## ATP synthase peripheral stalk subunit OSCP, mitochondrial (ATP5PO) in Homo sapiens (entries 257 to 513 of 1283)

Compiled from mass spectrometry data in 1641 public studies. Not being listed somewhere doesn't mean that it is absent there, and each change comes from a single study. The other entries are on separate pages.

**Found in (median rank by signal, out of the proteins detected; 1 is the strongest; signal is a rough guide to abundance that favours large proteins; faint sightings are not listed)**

  SK-MEL-2 cells; #410 of 6600 (1 study)
  HBEC3-KT cells; #340 of 4600 (1 study)
  prostate cancer cells; #340 of 4500 (4 studies, 230 to 870)
  high-grade glioma; #300 of 3500 (2 studies, 180 to 410)
  bone marrow mesenchymal stem cells; #320 of 4000 (3 studies, 300 to 430)
  Huh7 cells (Homo sapiens with MERS coronavirus); #420 of 6900 (1 study)
  kidney endothelial cells; #470 of 8500 (1 study)
  DKFZ-BT66 cells; #380 of 5700 (1 study)
  double-positive cells; #380 of 5800 (1 study)
  IGROV1 cells; #360 of 5200 (1 study)
  PSN1 cells; #480 of 8900 (1 study)
  SK-OV-3 cells; #300 of 3400 (6 studies, 43 to 370)
  OMM2.3 cells; #290 of 3300 (1 study)
  liver; #350 of 4700 (21 studies, middle half 260 to 430)
  mature monocyte-derived dendritic cells (Homo sapiens with human herpesvirus 1); #320 of 3800 (1 study)
  ascending colon; #250 of 2300 (1 study)
  embryonic stem cells; #440 of 7100 (6 studies, 93 to 1800)
  induced pluripotent stem cells; #430 of 7000 (20 studies, middle half 360 to 610)
  brain endothelial cells; #480 of 8500 (1 study)
  HEL cells; #390 of 5500 (1 study)
  monocyte-derived mature dendritic cells (Homo sapiens with Human alphaherpesvirus 2); #330 of 3900 (1 study)
  LS174T cells; #360 of 4700 (2 studies, 320 to 410)
  HT-29 cells; #450 of 7100 (6 studies, 380 to 2100)
  liver metastasis; #440 of 7000 (1 study)
  KMS-34 cells; #360 of 4700 (1 study)
  THP-1 cells; #360 of 4400 (19 studies, middle half 260 to 520)
  activated CD4+ T cells; #310 of 3400 (1 study)
  Huh1 cells; #410 of 5900 (2 studies, 300 to 520)
  bone marrow mesenchymal stromal cells; #370 of 4800 (2 studies, 280 to 460)
  CD3+ T cells; #300 of 3100 (1 study)
  liver endothelial cells; #490 of 8400 (1 study)
  pancreatic duct-like organoids; #350 of 4200 (1 study)
  lung endothelial cells; #500 of 8500 (1 study)
  KM12 cells; #400 of 5500 (2 studies, 320 to 480)
  glioblastoma stem cells; #300 of 2900 (2 studies, 230 to 360)
  gingival fibroblasts (Homo sapiens with Human alphaherpesvirus 1); #400 of 5200 (1 study)
  skin fibroblasts; #350 of 4100 (8 studies, middle half 270 to 640)
  Caco-2 cells; #370 of 4500 (7 studies, 140 to 4200)
  SK-N-SH cells; #320 of 3300 (1 study)
  UPMM3 cells; #320 of 3200 (1 study)
  monocyte-derived macrophages; #350 of 3900 (10 studies, middle half 310 to 410)
  MCF10A cells; #330 of 3400 (11 studies, middle half 260 to 380)
  proximal colon; #220 of 1600 (1 study)
  OMM2.5 cells; #320 of 3400 (1 study)
  CD8+ CAR-T cells; #450 of 6400 (1 study)
  BEAS-2B cells; #400 of 5100 (2 studies, 340 to 460)
  OCI cells; #300 of 2900 (1 study)
  ileal surface epithelium; #180 of 1100 (1 study)
  brain microvascular endothelial cells; #410 of 5300 (3 studies, 410 to 850)
  NIH:OVCAR-3 cells; #400 of 4900 (1 study)
  293T cells; #410 of 5400 (2 studies, 260 to 570)
  Huh7 cells (Homo sapiens with SARS coronavirus); #460 of 6500 (1 study)
  HAP1 cells; #480 of 7000 (12 studies, middle half 350 to 810)
  trophectoderm-like cells; #530 of 8600 (1 study)
  ileum; #340 of 3500 (1 study)
  HEK293 cells; #420 of 5400 (53 studies, middle half 290 to 700)
  lung tumor; #400 of 4700 (5 studies, 230 to 960)
  SK-N-BE(2) cells; #470 of 6600 (2 studies, 370 to 570)
  fibroblasts; #440 of 5700 (6 studies, 280 to 2400)
  H9 embryonic stem cells; #390 of 4600 (1 study)
  THP-1 macrophages; #370 of 4000 (10 studies, middle half 260 to 420)
  HUVEC; #450 of 6000 (7 studies, 180 to 560)
  osteosarcoma cells; #490 of 7100 (1 study)
  naive T cells; #430 of 5400 (1 study)
  intervertebral disc; #220 of 1400 (1 study)
  oral squamous cell carcinoma tissue; #240 of 1700 (1 study)
  HEK293T cells; #420 of 5100 (48 studies, middle half 320 to 610)
  germinal vesicle oocytes; #460 of 6000 (1 study)
  white matter; #260 of 2000 (6 studies, 150 to 350)
  Huh-7 Lunet cells; #300 of 2700 (1 study)
  bile duct; #310 of 2800 (2 studies, 200 to 420)
  A549 cells (Homo sapiens with Influenza A virus); #500 of 7100 (4 studies, 340 to 640)
  MIA PaCa-2 cells; #420 of 5100 (13 studies, middle half 380 to 550)
  SaOS-2 cells; #430 of 5400 (2 studies, 420 to 440)
  OE19 cells; #340 of 3200 (1 study)
  distal colon; #240 of 1600 (1 study)
  pancreatic islets; #410 of 4700 (3 studies, 330 to 1300)
  HL-60 cells; #400 of 4600 (6 studies, 190 to 1000)
  SH-SY5Y cells; #500 of 7100 (15 studies, middle half 300 to 680)
  cardiac endothelial cells; #550 of 8400 (1 study)
  hTERT-BJ-5ta fibroblasts; #290 of 2300 (1 study)
  SCaBER cells; #440 of 5400 (1 study)
  myospheres; #300 of 2500 (1 study)
  medulla oblongata; #320 of 2900 (1 study)
  Caco-2 cells (Homo sapiens with Severe acute respiratory syndrome coronavirus 2); #430 of 5100 (4 studies, 300 to 1000)
  acute myeloid leukemia cells; #400 of 4300 (1 study)
  exocrine pancreas; #460 of 5800 (2 studies, 410 to 510)
  granulosa cells; #380 of 4000 (4 studies, 160 to 1300)
  HD-MB03 cells; #400 of 4300 (2 studies, 350 to 450)
  KARPAS-45 cells; #350 of 3400 (1 study)
  AMO-1 cells; #380 of 3900 (2 studies, 110 to 660)
  MFM223 and MDA-MB-231 cells; #510 of 6900 (1 study)
  THP-1 cells (Homo sapiens with Mycobacterium marinum); #340 of 3100 (1 study)
  osteoblasts; #520 of 7100 (1 study)
  HepAD38 cells; #410 of 4400 (1 study)
  H1792 cells; #330 of 2900 (1 study)
  synovial fibroblasts; #390 of 4100 (2 studies, 330 to 450)
  differentiated neurons; #350 of 3200 (1 study)
  meninges; #320 of 2800 (2 studies, 150 to 500)
  HPB-ALL cells; #350 of 3200 (1 study)
  articular chondrocytes; #520 of 7200 (1 study)
  C1R cells; #290 of 2200 (1 study)
  alveoli; #230 of 1400 (1 study)
  Huh7 cells (Homo sapiens with Severe acute respiratory syndrome coronavirus 2); #480 of 5900 (2 studies, 150 to 810)
  imBMEP-A cells; #370 of 3500 (1 study)
  giant cell tumor of bone cells; #520 of 7000 (1 study)
  liver sinusoidal endothelial cells; #520 of 6800 (1 study)
  HCT116 cells; #450 of 5100 (34 studies, middle half 360 to 570)
  OCI-AML2 cells; #450 of 5200 (2 studies, 250 to 660)
  NCI-H23 cells; #460 of 5400 (2 studies, 190 to 740)
  olfactory bulb; #350 of 3000 (2 studies, 320 to 380)
  adipocytes; #390 of 3700 (2 studies, 130 to 640)
  Jurkat cells; #480 of 5600 (19 studies, middle half 410 to 630)
  colon organoids; #370 of 3300 (3 studies, 280 to 570)
  EA.hy926 cells; #570 of 7900 (2 studies, 540 to 590)
  UPMM2 cells; #350 of 3000 (1 study)
  T-ALL cells; #440 of 4800 (2 studies, 200 to 680)
  aortic endothelial cells; #500 of 6100 (2 studies, 500 to 510)
  EGI-1 cells; #490 of 5800 (1 study)
  cortical neurons; #300 of 2200 (1 study)
  telencephalic organoids; #490 of 5900 (1 study)
  CaOV3 cells; #460 of 5000 (1 study)
  choroid plexus organoids; #510 of 6300 (1 study)
  SU.86.86 cells; #570 of 7900 (1 study)
  UPMD2 cells; #360 of 3200 (1 study)
  CCRF-CEM cells; #390 of 3600 (1 study)
  PEER cells; #380 of 3400 (1 study)
  U1 cells (Homo sapiens with Human immunodeficiency virus 1); #520 of 6400 (1 study)
  head and neck squamous cell carcinoma tumor; #620 of 9200 (1 study)
  OCI-AML3 cells; #430 of 4300 (3 studies, 400 to 640)
  oral squamous cell carcinoma; #440 of 4600 (1 study)
  DU145 cells; #510 of 6200 (2 studies, 420 to 600)
  HSB-2 cells; #370 of 3300 (1 study)
  HaCaT cells; #310 of 2300 (10 studies, middle half 230 to 440)
  placental villi (Homo sapiens with Zika virus); #370 of 3200 (1 study)
  neural progenitor cells; #490 of 5700 (5 studies, 200 to 650)
  COR-L24 cells; #600 of 8500 (1 study)
  macrophages; #400 of 3600 (2 studies, 240 to 550)
  HT-1080 cells; #470 of 5000 (5 studies, 230 to 910)
  trigeminal ganglion; #320 of 2300 (1 study)
  blood outgrowth endothelial cells; #600 of 8300 (1 study)
  intracellular in epithelial cells (Pseudomonas aeruginosa with Homo sapiens); #430 of 4200 (1 study)
  SK-N-SH cells (Homo sapiens with West Nile virus); #370 of 3200 (1 study)
  placental villi; #380 of 3200 (1 study)
  differentiated neural progenitor cells; #510 of 5900 (1 study)
  CD4+CCR6+ T cells; #470 of 5000 (1 study)
  ovarian carcinoma; #440 of 4400 (1 study)
  HFF-1 cells; #450 of 4700 (4 studies, 180 to 790)
  astrocytes; #420 of 4000 (3 studies, 270 to 520)
  synovial membrane; #550 of 7000 (1 study)
  SK-N-SH cells (Homo sapiens with Japanese encephalitis virus); #380 of 3200 (1 study)
  Huh7 xenograft tumor (Homo sapiens with Mus musculus); #440 of 4400 (1 study)
  HUVEC-CS cells; #520 of 5900 (1 study)
  WaGa cells (Homo sapiens with Merkel cell polyomavirus); #430 of 4200 (1 study)
  K562 cells; #520 of 5900 (24 studies, middle half 330 to 1500)
  SIG-M5 cells; #510 of 5800 (1 study)
  keratinocytes; #430 of 4100 (6 studies, 360 to 840)
  lentoid bodies; #630 of 8700 (1 study)
  cerebellar cortex; #230 of 1100 (2 studies, 99 to 360)
  IMR-90 cells; #590 of 7500 (1 study)
  iPSC-derived midbrain progenitor cells; #550 of 6700 (1 study)
  dermal fibroblasts; #500 of 5300 (10 studies, middle half 420 to 640)
  cortical organoids; #470 of 4800 (5 studies, 200 to 620)
  P12-ICHIKAWA cells; #390 of 3300 (1 study)
  DKFZ-BT40 cells; #520 of 5600 (1 study)
  air-liquid interface bronchial epithelial cultures (Homo sapiens with Rhinovirus C); #300 of 1900 (1 study)
  U251 cells; #510 of 5400 (3 studies, 290 to 840)
  SK-MEL-147 cells; #610 of 8000 (1 study)
  blastocyst; #520 of 5800 (1 study)
  pancreas; #410 of 3600 (6 studies, 270 to 560)
  breast tumor; #390 of 3200 (9 studies, middle half 200 to 410)
  iPSC-derived skeletal muscle cells; #240 of 1200 (1 study)
  vertebra; #520 of 5700 (1 study)
  2102Ep cells; #390 of 3200 (1 study)
  monocytes; #370 of 2900 (4 studies, 190 to 790)
  skeletal muscle myotubes; #410 of 3400 (2 studies, 130 to 680)
  MNT-1 cells; #530 of 5800 (2 studies, 360 to 700)
  MCF7 cells; #450 of 4200 (37 studies, middle half 240 to 620)
  trophectoderm stem cells; #380 of 3000 (1 study)
  UM-UC-3 cells; #450 of 4100 (2 studies, 440 to 460)
  skin-derived mast cells; #450 of 4100 (1 study)
  ML-2 cells; #530 of 5800 (1 study)
  A549 cells; #550 of 6200 (30 studies, middle half 430 to 700)
  2-cell embryo; #550 of 6100 (1 study)
  A375 cells; #530 of 5600 (16 studies, middle half 460 to 890)
  A375R cells; #530 of 5600 (1 study)
  cholangiocytes; #620 of 7500 (1 study)
  oocytes; #310 of 1900 (1 study)
  colon cancer cells; #560 of 6100 (1 study)
  kidney organoids; #450 of 3800 (2 studies, 260 to 630)
  MDA-MB-436 cells; #290 of 1600 (1 study)
  metastatic tumor; #330 of 2100 (1 study)
  colorectal tumor; #460 of 4000 (5 studies, 370 to 610)
  muscle-tendon tissue; #400 of 3000 (1 study)
  low-density neutrophils; #410 of 3200 (1 study)
  CD34+ bone marrow cells; #460 of 4100 (1 study)
  OKF6/TERT1 cells; #470 of 4100 (1 study)
  HEL92.1.7 cells; #560 of 5800 (1 study)
  143B cells; #490 of 4500 (1 study)
  MelJuSo cells; #520 of 5000 (2 studies, 480 to 560)
  iris; #380 of 2800 (1 study)
  midbrain organoids; #490 of 4400 (2 studies, 470 to 500)
  MKL-1 cells (Homo sapiens with Merkel cell polyomavirus); #460 of 3900 (1 study)
  SW620 cells; #520 of 5000 (6 studies, 330 to 1900)
  vestibular schwannoma; #170 of 530 (1 study)
  kidney tubular epithelial cells; #710 of 9200 (1 study)
  small intestine epithelium; #220 of 890 (1 study)
  foreskin fibroblasts; #410 of 3000 (3 studies, 320 to 2100)
  colon; #440 of 3500 (10 studies, middle half 270 to 570)
  MKN cells; #350 of 2200 (1 study)
  A549 cells (Homo sapiens with Influenza B virus); #550 of 5300 (1 study)
  dermis; #360 of 2300 (3 studies, 340 to 990)
  RCC4 cells; #600 of 6300 (1 study)
  podocytes; #390 of 2700 (2 studies, 330 to 450)
  ME-1 cells; #570 of 5800 (1 study)
  U-87 MG cells; #550 of 5200 (4 studies, 110 to 1200)
  SW48 cells; #440 of 3400 (1 study)
  NBL-S cells; #470 of 3900 (1 study)
  mammary xenograft tumor (Homo sapiens with Mus musculus); #680 of 8100 (1 study)
  WM-266-4 cells; #380 of 2500 (1 study)
  glioblastoma; #430 of 3200 (7 studies, 160 to 730)
  KGN cells; #490 of 4100 (3 studies, 440 to 680)
  bladder cancer cell lines; #530 of 4900 (1 study)
  N/TERT keratinocytes; #520 of 4700 (1 study)
  thyroid; #340 of 1900 (3 studies, 110 to 1000)
  tumor pericytes; #580 of 5600 (1 study)
  sperm; #390 of 2600 (9 studies, middle half 220 to 490)
  perirhinal cortex; #540 of 4900 (1 study)
  pancreatic tumor epithelium; #440 of 3200 (1 study)
  dermal lymphatic endothelial cells; #530 of 4600 (1 study)
  iPSC-derived astrocytes (Homo sapiens with JC polyomavirus); #680 of 7600 (1 study)
  SQ20B cells; #440 of 3200 (1 study)
  subcutaneous adipose tissue; #430 of 3100 (4 studies, 210 to 700)
  PNT1A cells; #570 of 5300 (1 study)
  AC16 cells (Homo sapiens with Severe acute respiratory syndrome coronavirus 2); #520 of 4400 (1 study)
  KBM-7 cells; #680 of 7500 (1 study)
  coronary artery endothelial cells; #490 of 3900 (4 studies, 200 to 710)
  B-ALL cells; #340 of 1800 (1 study)
  pancreatic neuroendocrine neoplasm; #660 of 7000 (1 study)
  coronary artery; #240 of 880 (1 study)
  iPS cells; #460 of 3400 (5 studies, 320 to 700)
  stratum corneum; #470 of 3500 (1 study)
  prostate; #400 of 2500 (5 studies, 180 to 630)
  92-1 cells; #430 of 2900 (1 study)
  neural stem cell spheroids; #410 of 2600 (1 study)
  monocyte-derived dendritic cells; #370 of 2100 (1 study)
  iPSC-derived cardioids; #540 of 4600 (1 study)
  nasal mucosa; #390 of 2400 (2 studies, 310 to 480)
  SK-N-SH cells (Homo sapiens with Severe acute respiratory syndrome coronavirus 2); #550 of 4600 (1 study)
  OCI-Ly1 cells; #710 of 7900 (1 study)
  Panc-1 cells; #600 of 5600 (8 studies, middle half 500 to 800)
  SW1710 cells; #410 of 2500 (1 study)
  786-O cells; #330 of 1600 (3 studies, 180 to 630)
  urinary bladder; #450 of 3100 (2 studies, 370 to 520)
  ALL-SIL cells; #470 of 3300 (1 study)
  hCMEC/D3 cells; #600 of 5500 (2 studies, 290 to 920)
  tubulointerstitium; #290 of 1300 (1 study)